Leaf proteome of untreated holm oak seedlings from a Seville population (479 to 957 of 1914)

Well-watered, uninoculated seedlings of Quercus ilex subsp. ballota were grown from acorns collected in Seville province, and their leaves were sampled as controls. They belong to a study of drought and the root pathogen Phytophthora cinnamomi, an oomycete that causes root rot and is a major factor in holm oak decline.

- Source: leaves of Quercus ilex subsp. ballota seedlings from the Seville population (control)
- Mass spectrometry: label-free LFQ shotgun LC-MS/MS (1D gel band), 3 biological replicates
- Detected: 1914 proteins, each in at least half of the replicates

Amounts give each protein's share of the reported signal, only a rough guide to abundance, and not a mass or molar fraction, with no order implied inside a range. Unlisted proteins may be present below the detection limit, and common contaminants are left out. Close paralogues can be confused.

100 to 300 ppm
qilexprot_10244 (qilexprot_10244thiJDJ-1); qilexprot_10630 (qilexprot_10630ymdBO-acetyl-ADP-ribose); qilexprot_10801 (qilexprot_10801eIF7Eukaryotic); qilexprot_1125 (qilexprot_1125ACT7Actin-73.1.2.15GO:0010); qilexprot_11295 (qilexprot_11295PRPerakine); qilexprot_11418 (qilexprot_11418hxk1Phosphotransferase4.1); qilexprot_12453 (qilexprot_12453fbpFructose-1); qilexprot_12547 (qilexprot_12547cs1Cysteine); qilexprot_12983 (qilexprot_12983acsChalcone); qilexprot_13923 (qilexprot_13923LKHA4Leukotriene); qilexprot_14070 (qilexprot_14070aldFructose-bisphosphate); qilexprot_14445 (qilexprot_14445pfpIIntracellular); qilexprot_16025 (qilexprot_16025At2g39050At2g39050/T7F6.2).
qilexprot_17020 (qilexprot_17020At2g01190Octicosapeptide/); qilexprot_17217 (qilexprot_17217ARFADP-ribosylation); qilexprot_17262 (qilexprot_17262HMGAHMG-Y-related); qilexprot_18706 (qilexprot_18706XYLBXylulose); qilexprot_18719 (qilexprot_18719APT1Adenine); qilexprot_19665 (qilexprot_19665rbsKRibokinase2.7.1.15GO:); qilexprot_19888 (qilexprot_19888nbp131); qilexprot_19962 (qilexprot_19962fftVacuolar); qilexprot_20225 (qilexprot_20225atpGATP); qilexprot_2063 (qilexprot_2063PIMT1Protein-L-isoaspartat); qilexprot_22027 (qilexprot_22027h4Histone); qilexprot_22217 (qilexprot_22217aphFructosamine/Ketosamin); qilexprot_22237 (qilexprot_22237PAP12Probable).
qilexprot_22308 (qilexprot_22308RAN3GTP-binding); qilexprot_22489 (qilexprot_22489CLPR1ATP-dependent); qilexprot_22841 (qilexprot_22841hspDHeat); qilexprot_22842 (qilexprot_22842CDSP32Chloroplastic); qilexprot_2302 (qilexprot_2302fnrFerredoxin--NADP); qilexprot_23203 (qilexprot_23203HSP70Heat); qilexprot_23600 (qilexprot_23600At1g56500Haloacid); qilexprot_23678 (qilexprot_23678PIPProline); qilexprot_24222 (qilexprot_24222SIMLP-like); qilexprot_244 (qilexprot_244YchF1Obg-like); qilexprot_26103 (qilexprot_26103SPP2Probable); qilexprot_26365 (qilexprot_26365PURA1Transcription); qilexprot_26404 (qilexprot_26404pr10Major).
qilexprot_26850 (qilexprot_26850HSP17.4B17.4); qilexprot_27136 (qilexprot_27136AOCAllene); qilexprot_27576 (qilexprot_27576fabGShort-chain); qilexprot_27654 (qilexprot_27654F15D2.25Metallo-beta-lact); qilexprot_28888 (qilexprot_28888psbDPhotosystem); qilexprot_28988 (qilexprot_28988ef2Elongation); qilexprot_29116 (qilexprot_29116RBP1Putative); qilexprot_29178 (qilexprot_29178UAHUreidoglycolate); qilexprot_29241 (qilexprot_29241EEF1A1Elongation); qilexprot_29542 (qilexprot_29542CHSChalcone); qilexprot_29554 (qilexprot_29554BnaA07g12540DBnaA07g12540); qilexprot_29580 (qilexprot_29580cpoxCoproporphyrinogen); qilexprot_29911 (qilexprot_29911Os08g0238600Endo-1).
qilexprot_30500 (qilexprot_30500thylakoid); qilexprot_30792 (qilexprot_30792GSTL3Glutathione); qilexprot_31268 (qilexprot_31268ISPG4-hydroxy-3-methylbut); qilexprot_31321 (qilexprot_31321ccdCarotenoid); qilexprot_31991 (qilexprot_31991Prd1Oligopeptidase); qilexprot_32423 (qilexprot_32423NCEDNine-cis-epoxycaroten); qilexprot_32700 (qilexprot_32700TIGTrigger); qilexprot_33997 (qilexprot_33997APS1Acid); qilexprot_34148 (qilexprot_34148BnaC04g30920DBnaC04g30920); qilexprot_34188 (qilexprot_34188RPN1126S); qilexprot_34468 (qilexprot_34468ESPEpithiospecifier); qilexprot_34838 (qilexprot_34838cycPPIase2.7.13.-); qilexprot_34954 (qilexprot_34954maeMalic).
qilexprot_35013 (qilexprot_35013apipMTRu-1-P); qilexprot_35062 (qilexprot_35062GAMMACAL2Gamma); qilexprot_35235 (qilexprot_35235HEMB1Delta-aminolevulinic); qilexprot_35275 (qilexprot_35275nbp131); qilexprot_36038 (qilexprot_36038hsp2Small); qilexprot_37393 (qilexprot_37393PDF1BPeptide); qilexprot_38487 (qilexprot_38487grGlutathione); qilexprot_38562 (qilexprot_38562DAPLL-diaminopimelate); qilexprot_38624 (qilexprot_38624PFKATP-dependent); qilexprot_38778 (qilexprot_38778PAD1Proteasome); qilexprot_39380 (qilexprot_39380DBR2-alkenal); qilexprot_40004 (qilexprot_40004yccKAldo/keto); qilexprot_40382 (qilexprot_40382FK2Fructokinase2.7.1.4GO:).
qilexprot_4080 (qilexprot_4080At5g47860AT5g47860/MCA23_2); qilexprot_40937 (qilexprot_40937CXE1Carboxylesterase); qilexprot_41199 (qilexprot_41199HSP23Small); qilexprot_41788 (qilexprot_41788c1pp2-carboxy-D-arabinito); qilexprot_41846 (qilexprot_41846sct21-O-acylglucose:antho); qilexprot_41849 (qilexprot_41849rbpHeterogeneous); qilexprot_41994 (qilexprot_41994pco099340aOxidoreductase1); qilexprot_42083 (qilexprot_42083nbp1Polyadenylate-binding); qilexprot_4209 (qilexprot_4209ppo2Polyphenol); qilexprot_42866 (qilexprot_42866HOPHeat); qilexprot_4440 (qilexprot_4440DHAR2Dehydroascorabte); qilexprot_44889 (qilexprot_44889frk1Fructokinase2.7.1.4GO); qilexprot_45151 (qilexprot_45151gst1Glutathione).
qilexprot_45345 (qilexprot_45345ADH2Alcohol); qilexprot_45951 (qilexprot_45951alr2Aldo/keto); qilexprot_46231 (qilexprot_46231RPL350S); qilexprot_46803 (qilexprot_46803msr1Peptide); qilexprot_47035 (qilexprot_47035ND75NADH-ubiquinone); qilexprot_4737 (qilexprot_4737TCTPTranslationally-contro); qilexprot_47596 (qilexprot_47596COMT1Caffeic); qilexprot_48596 (qilexprot_48596At5g20060Phospholipase/ca); qilexprot_48665 (qilexprot_48665AclyATP-citrate); qilexprot_48726 (qilexprot_48726At4g35220AT4g35220/F23E12); qilexprot_48836 (qilexprot_48836ze1Zeaxanthin); qilexprot_4907 (qilexprot_4907RFS2Probable); qilexprot_49147 (qilexprot_49147scsASuccinyl-CoA).
qilexprot_49174 (qilexprot_49174gnd6-phosphogluconate); qilexprot_49389 (qilexprot_49389ARGAH1Arginase); qilexprot_50396 (qilexprot_50396rpl260S); qilexprot_50659 (qilexprot_50659pteEnoyl-ACP); qilexprot_5093 (qilexprot_5093PPL1PsbP-like); qilexprot_52098 (qilexprot_52098TCM_037425Eukaryotic); qilexprot_52515 (qilexprot_52515SUFE1SufE-like); qilexprot_52609 (qilexprot_52609b9-cis-epoxycarotenoid); qilexprot_52720 (qilexprot_52720dlst2-oxoglutarate); qilexprot_52776 (qilexprot_52776eef1bElongation); qilexprot_5291 (qilexprot_5291FKBP13Peptidyl-prolyl); qilexprot_53092 (qilexprot_53092TRR1Thioredoxin); qilexprot_53978 (qilexprot_53978At3g46840Cucumisin3.4.21.).
qilexprot_54944 (qilexprot_54944RBP2RNA-binding); qilexprot_55175 (qilexprot_55175At5g16450HMG); qilexprot_55307 (qilexprot_55307HSP22Small); qilexprot_5531 (qilexprot_5531groL60); qilexprot_55722 (qilexprot_55722CPLD7Predicted); qilexprot_56173 (qilexprot_56173UGT95B1Glycosyltransferas); qilexprot_5623 (qilexprot_5623caCarbonic); qilexprot_56435 (qilexprot_56435cp1Cysteine); qilexprot_56690 (qilexprot_56690MLP423MLP-like); qilexprot_57873 (qilexprot_57873OEP80Outer); qilexprot_57962 (qilexprot_57962GEPProbable); qilexprot_58095 (qilexprot_58095clpPATP-dependent); qilexprot_5810 (qilexprot_5810At1g71310At5g47870GO:00007).
qilexprot_58236 (qilexprot_58236dapHHexapeptide); qilexprot_60062 (qilexprot_60062UBQ1Heat); qilexprot_60839 (qilexprot_60839rccrRed); qilexprot_60909 (qilexprot_60909opr512-oxophytodienoate); qilexprot_60991 (qilexprot_60991PAB2Polyadenylate-binding); qilexprot_6161 (qilexprot_6161NtFrkFructokinase2.7.1.4); qilexprot_61848 (qilexprot_61848DIR3Disease); qilexprot_62079 (qilexprot_62079fnrFerredoxin--NADP); qilexprot_62609 (qilexprot_62609CNL06470Clavaminate); qilexprot_63030 (qilexprot_63030hk1Phosphotransferase2.7.); qilexprot_63185 (qilexprot_63185SODASuperoxide); qilexprot_64279 (qilexprot_64279cnd41Aspartic); qilexprot_64360 (qilexprot_64360FBA3Probable).
qilexprot_64729 (qilexprot_64729PMPCMitochondrial); qilexprot_64807 (qilexprot_64807forSerine); qilexprot_65443 (qilexprot_65443atpHOligomycin); qilexprot_65479 (qilexprot_65479EDM1AtSGT1a3.1.3.16GO:001); qilexprot_65521 (qilexprot_65521effUbiquitin-conjugating); qilexprot_67032 (qilexprot_67032PBG1Proteasome); qilexprot_67300 (qilexprot_67300HCF101Fe-S); qilexprot_67417 (qilexprot_67417rib5Riboflavin); qilexprot_6746 (qilexprot_6746DCUPUroporphyrinogen); qilexprot_67507 (qilexprot_67507PAP13Probable); qilexprot_67952 (qilexprot_67952CSAProbable); qilexprot_68112 (qilexprot_68112gmdhMalate); qilexprot_68173 (qilexprot_68173FKBP20-2Peptidyl-prolyl).
qilexprot_68220 (qilexprot_68220acy1Aminoacylase-13.5.1.1); qilexprot_68238 (qilexprot_68238At4g15545Uncharacterized); qilexprot_6838 (qilexprot_6838PAG1Proteasome); qilexprot_68596 (qilexprot_68596etr1Trans-2-enoyl-CoA); qilexprot_6859 (qilexprot_6859THF1Protein); qilexprot_68792 (qilexprot_68792FKBP12Peptidyl-prolyl); qilexprot_6894 (qilexprot_6894dapAAspartyl); qilexprot_68972 (qilexprot_68972sHspPutative); qilexprot_6971 (qilexprot_6971SamS-adenosylmethionine); qilexprot_70548 (qilexprot_70548At4g39970Haloacid); qilexprot_70567 (qilexprot_70567DXR1-deoxy-D-xylulose); qilexprot_71123 (qilexprot_71123FUM1Fumarate); qilexprot_71860 (qilexprot_71860AILP1Aluminum).
qilexprot_72062 (qilexprot_72062ap1Aspartic); qilexprot_72095 (qilexprot_72095QOD1Putative); qilexprot_72832 (qilexprot_72832DBR2-alkenal); qilexprot_73389 (qilexprot_73389PAT1Patatin3.1.1.-GO:0006); qilexprot_73875 (qilexprot_73875maeMalic); qilexprot_74107 (qilexprot_74107TIF3F1Eukaryotic); qilexprot_74362 (qilexprot_74362Xyl2Beta-xylosidase/alpha); qilexprot_74641 (qilexprot_74641PGDH1D-3-phosphoglycerate); qilexprot_74741 (qilexprot_74741pgiGlucose-6-phosphate); qilexprot_753 (qilexprot_753BPA1Binding); qilexprot_75715 (qilexprot_75715GLUGLU); qilexprot_75875 (qilexprot_75875NFS2Cysteine); qilexprot_76206 (qilexprot_76206SEC13BProtein).
qilexprot_7654 (qilexprot_7654DAPFDiaminopimelate); qilexprot_76877 (qilexprot_76877IM30M30GO:0010027); qilexprot_77025 (qilexprot_77025MNR1(+)-neomenthol); qilexprot_77337 (qilexprot_77337At3g56130AT3g56130/F18O21); qilexprot_77526 (qilexprot_77526At5g38900FrnE); qilexprot_77543 (qilexprot_77543davDSuccinate-semialdehyd); qilexprot_78084 (qilexprot_78084PPDPyruvate); qilexprot_78318 (qilexprot_78318a6Proteasome); qilexprot_78578 (qilexprot_78578CPFTSYCell); qilexprot_7930 (qilexprot_7930cad3Cinnamoyl); qilexprot_7937 (qilexprot_7937glnGlutamine); qilexprot_805 (qilexprot_805ISPD2-C-methyl-D-erythritol); qilexprot_8800 (qilexprot_8800HPPD4-hydroxyphenylpyruvat).
qilexprot_9833 (qilexprot_9833PLSP1Chloroplast); qilexprot_9890 (qilexprot_9890PBB1Proteasome).

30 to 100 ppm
qilexprot_10113 (qilexprot_10113cdcDTransitional); qilexprot_10438 (qilexprot_10438At4g12830AT4g12830/T20K18); qilexprot_10628 (qilexprot_10628sugt1Protein); qilexprot_10782 (qilexprot_10782LPA3Protein); qilexprot_10946 (qilexprot_10946ychFRibosome-binding); qilexprot_10949 (qilexprot_10949RPL550S); qilexprot_11169 (qilexprot_11169HPPRHydroxyphenylpyruvate); qilexprot_11557 (qilexprot_11557v1g220742Aldo/keto); qilexprot_11763 (qilexprot_11763Cyan7822_5694NmrA); qilexprot_11959 (qilexprot_11959At4g22300Probable); qilexprot_11996 (qilexprot_11996ABCI7Protein); qilexprot_12680 (qilexprot_12680At1g19130Putative); qilexprot_12730 (qilexprot_12730aspSAspartyl-tRNA); qilexprot_12754 (qilexprot_12754eIF4Eukaryotic); qilexprot_13257 (qilexprot_13257mroAldose); qilexprot_13677 (qilexprot_13677grpEGrpE); qilexprot_13697 (qilexprot_13697hk1Phosphotransferase4.1.); qilexprot_13869 (qilexprot_13869sbpSelenium-binding); qilexprot_14071 (qilexprot_14071At2g30880At2g30880/F7F1.9); qilexprot_1435 (qilexprot_1435At3g26720Alpha-mannosidase); qilexprot_14704 (qilexprot_14704ca1Carbonic); qilexprot_15237 (qilexprot_15237rl760S); qilexprot_1533 (qilexprot_1533sadAShort-chain).
qilexprot_15592 (qilexprot_15592BnaC05g14800DBnaC05g14800); qilexprot_15991 (qilexprot_15991CCSCopper); qilexprot_16156 (qilexprot_16156TBCCTublin); qilexprot_16399 (qilexprot_16399PPD2PsbP); qilexprot_16563 (qilexprot_16563CCOMTCaffeoyl-CoA); qilexprot_16571 (qilexprot_16571lhca3Chlorophyll); qilexprot_16658 (qilexprot_16658ROF1Peptidyl-prolyl); qilexprot_16762 (qilexprot_16762accCAcetyl-CoA); qilexprot_17112 (qilexprot_17112PYRDRiboflavin); qilexprot_17159 (qilexprot_17159ip1Soluble); qilexprot_17242 (qilexprot_17242gpatGlycerol-3-phosphate); qilexprot_17345 (qilexprot_17345PMS1AT4g02450/T14P8_5GO:0); qilexprot_17538 (qilexprot_17538rpt326S); qilexprot_17542 (qilexprot_17542hsp1722.0); qilexprot_17949 (qilexprot_17949SCPL18Serine); qilexprot_1855 (qilexprot_1855asdAspartate-semialdehyde); qilexprot_1861 (qilexprot_1861APE1Protein); qilexprot_19122 (qilexprot_19122prx1Peroxidase1.11.1.7GO:); qilexprot_19452 (qilexprot_19452gpatGlycerol-3-phosphate); qilexprot_19784 (qilexprot_19784AGAL3Alpha-galactosidase); qilexprot_20136 (qilexprot_20136TOM4040); qilexprot_20234 (qilexprot_20234CCD1Carotenoid); qilexprot_20692 (qilexprot_20692ip1Soluble).
qilexprot_20838 (qilexprot_20838OEP21Outer); qilexprot_2111 (qilexprot_2111eIF7Eukaryotic); qilexprot_21620 (qilexprot_21620WHY1Single-stranded); qilexprot_21743 (qilexprot_21743achiAcidic); qilexprot_2213 (qilexprot_2213rpl760S); qilexprot_22224 (qilexprot_22224CCT6AT-complex); qilexprot_22227 (qilexprot_22227surE25'-nucleotidase); qilexprot_22674 (qilexprot_22674Wollemia); qilexprot_23241 (qilexprot_23241glgPAlpha-1); qilexprot_23447 (qilexprot_23447EFTSElongation); qilexprot_2417 (qilexprot_2417rps1640S); qilexprot_24514 (qilexprot_24514PAP11Probable); qilexprot_24723 (qilexprot_24723PUR5Phosphoribosylformylg); qilexprot_24752 (qilexprot_24752HR23Putative); qilexprot_24980 (qilexprot_24980ndbBNADH); qilexprot_25090 (qilexprot_25090alyALY); qilexprot_25818 (qilexprot_25818CLKR273-oxoacyl-[acyl-car); qilexprot_25860 (qilexprot_25860Sb01g001480Putative); qilexprot_25905 (qilexprot_25905aroEBifunctional); qilexprot_26064 (qilexprot_26064sad1Sinapyl); qilexprot_26523 (qilexprot_26523NDPK2Nucleoside); qilexprot_26653 (qilexprot_26653aosFatty); qilexprot_26849 (qilexprot_26849CTF2ACTF2A).
qilexprot_27293 (qilexprot_27293gnd6-phosphogluconate); qilexprot_27298 (qilexprot_27298hsc70Heat); qilexprot_27414 (qilexprot_27414ILL4IAA-amino); qilexprot_27643 (qilexprot_27643PGSC0003DMG400028255Soul); qilexprot_28008 (qilexprot_28008hgdHomogentisate); qilexprot_2833 (qilexprot_2833BnaC05g11300DCarboxypeptid); qilexprot_29187 (qilexprot_29187MMK2Mitogen-activated); qilexprot_29307 (qilexprot_29307rsgBZIP); qilexprot_29308 (qilexprot_29308CXE7CXE); qilexprot_29310 (qilexprot_29310RPL950S); qilexprot_29397 (qilexprot_29397At3g01590Putative); qilexprot_29969 (qilexprot_29969rbpRNA); qilexprot_30103 (qilexprot_30103NRX1Nucleoredoxin); qilexprot_30343 (qilexprot_30343gloBPersulfide); qilexprot_30711 (qilexprot_30711gnd6-phosphogluconate); qilexprot_31242 (qilexprot_31242HPRNADH-dependent); qilexprot_31320 (qilexprot_31320ccdCarotenoid); qilexprot_31600 (qilexprot_31600At1g74640Alpha/beta-Hydro); qilexprot_32059 (qilexprot_32059ACG12Glucose-6-phosphate); qilexprot_32362 (qilexprot_32362GF14C14-3-3-like); qilexprot_32382 (qilexprot_32382cadCinnamyl-alcohol); qilexprot_32421 (qilexprot_32421At4g39690AT4g39690/T19P19); qilexprot_32469 (qilexprot_32469SCPL51Serine).
qilexprot_32473 (qilexprot_32473BnaA03g46100DBnaA03g46100); qilexprot_32485 (qilexprot_32485RPS630S); qilexprot_32525 (qilexprot_32525TaSAG2Seed); qilexprot_32621 (qilexprot_32621CXPSerine); qilexprot_3345 (qilexprot_3345HSP90Endoplasmin); qilexprot_34032 (qilexprot_34032dtc4Dicarboxylate/tricarb); qilexprot_34282 (qilexprot_34282pr10APathogenesis-related); qilexprot_34529 (qilexprot_34529At2g27280BnaC07g41070D); qilexprot_34833 (qilexprot_34833sbpSelenium-binding); qilexprot_34963 (qilexprot_34963AGT2Alanine--glyoxylate); qilexprot_35029 (qilexprot_35029pin3Rhodanese-related); qilexprot_35345 (qilexprot_35345BGLU12Beta-glucosidase); qilexprot_36109 (qilexprot_36109gprAldo/keto); qilexprot_36227 (qilexprot_36227ENOGENOG3.4.21.68); qilexprot_37328 (qilexprot_37328mlPutative); qilexprot_37345 (qilexprot_37345fabG3-ketoacyl-ACP); qilexprot_37538 (qilexprot_37538cpc2Guanine); qilexprot_3803 (qilexprot_3803rispCytochrome); qilexprot_3829 (qilexprot_3829PEPRNA-binding); qilexprot_38457 (qilexprot_38457psbHPhotosystem); qilexprot_38612 (qilexprot_38612PTAC5At4g13670GO:0006457p); qilexprot_38629 (qilexprot_38629cpn10Chloroplast); qilexprot_38720 (qilexprot_38720FRY13'(2')).
qilexprot_38890 (qilexprot_38890TL17Thylakoid); qilexprot_39062 (qilexprot_39062GR1IAA-amino); qilexprot_3958 (qilexprot_3958PUX4Plant); qilexprot_39690 (qilexprot_39690nqoNADH-quinone); qilexprot_39701 (qilexprot_39701gloBPersulfide); qilexprot_39789 (qilexprot_39789At1g21670DPP6); qilexprot_40095 (qilexprot_40095nbp131); qilexprot_40157 (qilexprot_40157dmdB3-isopropylmalate); qilexprot_4025 (qilexprot_4025CURT1DProtein); qilexprot_40561 (qilexprot_40561MFP1MAR-binding); qilexprot_41115 (qilexprot_41115DRT102DNA-damage-repair/t); qilexprot_4135 (qilexprot_4135mgp1Male); qilexprot_41827 (qilexprot_41827lar2Leucoanthocyanidin); qilexprot_4188 (qilexprot_4188FKFBP6-phosphofructo-2-kin); qilexprot_41927 (qilexprot_41927ISPE4-diphosphocytidyl-2-); qilexprot_41950 (qilexprot_41950LTA2Dihydrolipoyllysine-r); qilexprot_42138 (qilexprot_42138fabZ3-hydroxyacyl-[acyl-c); qilexprot_42216 (qilexprot_42216OVA7Serine--tRNA); qilexprot_4252 (qilexprot_4252DFRDihydroflavonol-4-reduc); qilexprot_4259 (qilexprot_4259PPIPeptidylprolyl); qilexprot_42874 (qilexprot_42874DHQS3-dehydroquinate); qilexprot_42997 (qilexprot_42997At5g25770Alpha/beta-Hydro); qilexprot_43033 (qilexprot_43033NAGKAcetylglutamate).
qilexprot_4404 (qilexprot_4404APS2ATP); qilexprot_44198 (qilexprot_44198Os10g0502600Os10g0502600); qilexprot_44215 (qilexprot_44215RPL1150S); qilexprot_44684 (qilexprot_44684ST13Hsc70-interacting); qilexprot_44903 (qilexprot_44903PPD7PsbP); qilexprot_4497 (qilexprot_4497ATCV-type); qilexprot_45286 (qilexprot_45286ACOCAconitate); qilexprot_45382 (qilexprot_45382GATBGlutamyl-tRNA(Gln)); qilexprot_45487 (qilexprot_45487cox12Cytochrome); qilexprot_45546 (qilexprot_45546CHLApolipoprotein); qilexprot_45599 (qilexprot_45599glsFGlutamate); qilexprot_46242 (qilexprot_46242pdb1Methyl-CpG-binding); qilexprot_46285 (qilexprot_46285PCK1Phosphoenolpyruvate); qilexprot_46343 (qilexprot_46343HGN1Glucan); qilexprot_4677 (qilexprot_4677ftsZCell); qilexprot_46926 (qilexprot_46926TIF5AEukaryotic); qilexprot_47620 (qilexprot_47620OEP37Outer); qilexprot_47902 (qilexprot_47902At4g10300At4g10300GO:0009); qilexprot_48094 (qilexprot_48094casExtracellular); qilexprot_48238 (qilexprot_48238WAXYGranule-bound); qilexprot_48531 (qilexprot_48531accAAcetyl-coenzyme); qilexprot_48784 (qilexprot_48784cat1Putative); qilexprot_48869 (qilexprot_48869USP1Universal).
qilexprot_4896 (qilexprot_4896aceFBranched-chain); qilexprot_49182 (qilexprot_49182toc34Translocase); qilexprot_49314 (qilexprot_49314degP2-alkenal); qilexprot_4933 (qilexprot_4933GAL1Galactokinase2.7.1.6); qilexprot_49377 (qilexprot_49377RPS13A40S); qilexprot_49402 (qilexprot_49402acl2ATP-citrate); qilexprot_49487 (qilexprot_49487PGRL1APGR5-like); qilexprot_50125 (qilexprot_50125USP1Universal); qilexprot_50140 (qilexprot_50140ftsZCell); qilexprot_5028 (qilexprot_5028OEP16Outer); qilexprot_5080 (qilexprot_5080ndhSNAD(P)H-quinone); qilexprot_50822 (qilexprot_50822ffHFifty-four); qilexprot_52563 (qilexprot_52563AIP2DEAD-box); qilexprot_52731 (qilexprot_52731PPD5PsbP); qilexprot_53807 (qilexprot_53807HISN7Bifunctional); qilexprot_53822 (qilexprot_53822At3g10130Putative); qilexprot_53886 (qilexprot_53886Os01g0190000Os01g0190000); qilexprot_54369 (qilexprot_54369sarsSeryl-tRNA); qilexprot_54638 (qilexprot_54638CCT7T-complex); qilexprot_54702 (qilexprot_54702metE5-methyltetrahydropte); qilexprot_54727 (qilexprot_54727MDHMalate); qilexprot_54923 (qilexprot_54923PNSB1Photosynthetic); qilexprot_55000 (qilexprot_55000DBR2-alkenal).
qilexprot_55015 (qilexprot_55015ETFAElectron); qilexprot_55301 (qilexprot_55301porANADPH:protochlorophyl); qilexprot_55353 (qilexprot_55353UPPUracil); qilexprot_55590 (qilexprot_55590DDI1DNA); qilexprot_55598 (qilexprot_55598IPMSAlpha); qilexprot_55703 (qilexprot_55703Os05g0277500Germin-like); qilexprot_56128 (qilexprot_56128qorFlavoprotein); qilexprot_5633 (qilexprot_5633GLPKGlycerol); qilexprot_56399 (qilexprot_56399nuo5NADH); qilexprot_56484 (qilexprot_56484ghrGlyoxylate/succinic); qilexprot_57713 (qilexprot_57713ADT1Glyoxalase); qilexprot_58068 (qilexprot_58068gloBGlyoxalase); qilexprot_58227 (qilexprot_58227PGSC0003DMG400015887Light); qilexprot_58277 (qilexprot_58277acoAconitate); qilexprot_58381 (qilexprot_58381TRXFThioredoxin); qilexprot_58404 (qilexprot_58404AKR4C9Aldo-keto); qilexprot_58783 (qilexprot_58783MORF9Multiple); qilexprot_59175 (qilexprot_59175tcTocopherol); qilexprot_59253 (qilexprot_59253h2bHistone); qilexprot_6047 (qilexprot_6047AGAL1Alpha-galactosidase); qilexprot_60619 (qilexprot_60619rpl960S); qilexprot_61098 (qilexprot_61098pdb1Methyl-CpG-binding); qilexprot_61113 (qilexprot_61113PUX8Plant).
qilexprot_61172 (qilexprot_61172UEV1DUbiquitin-conjugatin); qilexprot_61180 (qilexprot_61180ARGFOrnithine); qilexprot_61414 (qilexprot_61414SDH6Succinate); qilexprot_61423 (qilexprot_61423PBC1Proteasome); qilexprot_61490 (qilexprot_61490IAP25Protein); qilexprot_61846 (qilexprot_61846atpHOligomycin); qilexprot_61856 (qilexprot_61856pfpIIntracellular); qilexprot_61968 (qilexprot_61968HEMCPorphobilinogen); qilexprot_62670 (qilexprot_62670PGSC0003DMG400020198Trans); qilexprot_63096 (qilexprot_63096caCarbonic); qilexprot_63135 (qilexprot_63135toc34Translocase); qilexprot_63628 (qilexprot_63628hemGProtoporphyrinogen); qilexprot_6368 (qilexprot_6368LEALate); qilexprot_64254 (qilexprot_64254aroC5-enolpyruvylshikimat); qilexprot_64530 (qilexprot_64530surESurvival); qilexprot_64643 (qilexprot_64643CYP28Peptidyl-prolyl); qilexprot_64653 (qilexprot_64653aldhAldehyde); qilexprot_64663 (qilexprot_64663CBSX2CBS); qilexprot_64754 (qilexprot_64754RPL23A60S); qilexprot_64897 (qilexprot_64897At3g15090AT3g15090/K15M2_); qilexprot_64908 (qilexprot_64908m6prNADPH-dependent); qilexprot_65160 (qilexprot_65160hspBHeat); qilexprot_65451 (qilexprot_65451msrPeptide-methionine).
qilexprot_66608 (qilexprot_66608glr1GlutaredoxinGO:003115); qilexprot_66628 (qilexprot_66628Fes1AProtein); qilexprot_66840 (qilexprot_66840Putative); qilexprot_67175 (qilexprot_67175PNSB3Photosynthetic); qilexprot_67727 (qilexprot_67727mmsAMethylmalonate-semial); qilexprot_67856 (qilexprot_67856SIR1Sulfite); qilexprot_67888 (qilexprot_67888ABA2Short); qilexprot_6803 (qilexprot_6803SelHBnaA08g12540D); qilexprot_68092 (qilexprot_68092garR2-hydroxy-3-oxopropio); qilexprot_68408 (qilexprot_68408cpr2Cysteine); qilexprot_68618 (qilexprot_68618ca1Carbonate); qilexprot_68631 (qilexprot_68631garR2-hydroxy-3-oxopropio); qilexprot_68980 (qilexprot_68980TCM_034840RNA-binding); qilexprot_6917 (qilexprot_6917HISN4Imidazole); qilexprot_69722 (qilexprot_69722oxcPutative); qilexprot_6972 (qilexprot_6972amy1Alpha-amylase3.2.1.60); qilexprot_70510 (qilexprot_70510galEUDP-glucose); qilexprot_70605 (qilexprot_70605BGAL8Beta-galactosidase); qilexprot_70699 (qilexprot_70699infCTranslation); qilexprot_7134 (qilexprot_7134UPTG2Alpha-1); qilexprot_7150 (qilexprot_7150EDA2Probable); qilexprot_71516 (qilexprot_71516argGArgininosuccinate); qilexprot_71547 (qilexprot_71547pgkPhosphoglycerate).
qilexprot_71636 (qilexprot_71636vhatpVacuolar); qilexprot_71801 (qilexprot_71801GSTGlutathione); qilexprot_72611 (qilexprot_72611CLPP6ATP-dependent); qilexprot_7396 (qilexprot_7396PHOS32Universal); qilexprot_73997 (qilexprot_73997RPT5A26S); qilexprot_7419 (qilexprot_7419forSerine); qilexprot_74226 (qilexprot_74226epabPABPGO:0009651); qilexprot_74537 (qilexprot_74537accAAcetyl); qilexprot_74840 (qilexprot_74840gloBHydroxyacylglutathion); qilexprot_7496 (qilexprot_7496apxAscorbate); qilexprot_75183 (qilexprot_75183GRGlutathione); qilexprot_76248 (qilexprot_76248MNR1(+)-neomenthol); qilexprot_77575 (qilexprot_77575LOC100276044Putative); qilexprot_7776 (qilexprot_7776HL#2Putative); qilexprot_77958 (qilexprot_77958PGSC0003DMG401004358Endo-); qilexprot_78419 (qilexprot_78419aodDAcetylornithine); qilexprot_78807 (qilexprot_78807Sb04g010390Putative); qilexprot_79236 (qilexprot_79236DAPB3Dihydrodipicolinate); qilexprot_7960 (qilexprot_7960AKR1Probable); qilexprot_8082 (qilexprot_8082At5g52840Probable); qilexprot_8283 (qilexprot_8283BnaAnng11920DBnaAnng11920D); qilexprot_8286 (qilexprot_8286GRXS17Monothiol); qilexprot_8345 (qilexprot_8345bchMMagnesium).
qilexprot_8513 (qilexprot_8513Pss11S); qilexprot_8618 (qilexprot_8618oec?Methanol); qilexprot_945 (qilexprot_945UGLYAH(S)-ureidoglycine); qilexprot_9697 (qilexprot_9697TIC110Protein); qilexprot_9918 (qilexprot_9918ssrAlcohol); qilexprot_9951 (qilexprot_9951At1g09760U2).